## srp19 – Signal recognition particle 19 kDa protein, Pyrococcus furiosus [Q8TZT9]

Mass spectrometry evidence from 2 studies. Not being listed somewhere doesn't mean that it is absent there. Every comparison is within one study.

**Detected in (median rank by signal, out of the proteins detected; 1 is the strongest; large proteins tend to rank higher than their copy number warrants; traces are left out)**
* cultured cells: #480 of 720 (1 study)

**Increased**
* Pyrococcus furiosus DSM 3638 cells | severe heat shock (2 h) vs control | 2.1-fold (n=2)
* Pyrococcus furiosus DSM 3638 cells | severe heat shock (3 h) vs control | 2.7-fold (n=2)